## Gallus gallus NUFIP2 – Nuclear FMR1 interacting protein 2 [A0A1D5PU44]

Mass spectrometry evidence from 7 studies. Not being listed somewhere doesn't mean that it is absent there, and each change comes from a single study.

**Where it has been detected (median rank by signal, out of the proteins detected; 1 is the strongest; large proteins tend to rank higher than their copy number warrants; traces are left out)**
- brain  no. 1200 of 6300 (1 study)
- bursa of Fabricius (Gallus gallus with Reticuloendotheliosis virus)  no. 1500 of 5600 (1 study)
- liver  no. 2500 of 5300 (1 study)
- chondrogenic micromass culture  no. 3400 of 5900 (1 study)
- midbrain  no. 3600 of 5800 (1 study)

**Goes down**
- day 15 vs day 1 of chondrogenic culture, in chondrogenic micromass cultures from chicken embryonic limb bud chondroprogenitor cells: quantified only in Day 1 (n=3)
- day 6 vs day 1 of chondrogenic culture, in chondrogenic micromass cultures from chicken embryonic limb bud chondroprogenitor cells: quantified only in Day 1 (n=3)

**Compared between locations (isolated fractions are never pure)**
- migrasomes (collagen) vs cell body, in Gallus gallus embryo cells: 2.3× lower (n=3)
- migrasomes (trypsin) vs cell body, in Gallus gallus embryo cells: 2.2× lower (n=2)

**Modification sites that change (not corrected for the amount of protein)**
- S595 phosphorylation (A0A1D5PU44): cold storage at 16 °C for 1 day vs fresh, in chicken embryos (blastoderm): 1.3× lower (n=3)
- S595 phosphorylation (A0A1D5PU44): diapause (cold storage at 16 °C for about a week) vs fresh, in chicken embryos (blastoderm): 1.4× lower (n=3)
- S618 phosphorylation (A0A1D5PU44): 4 h incubation at 37.8 °C vs diapause, in chicken embryos (blastoderm): 1.8× lower (n=3)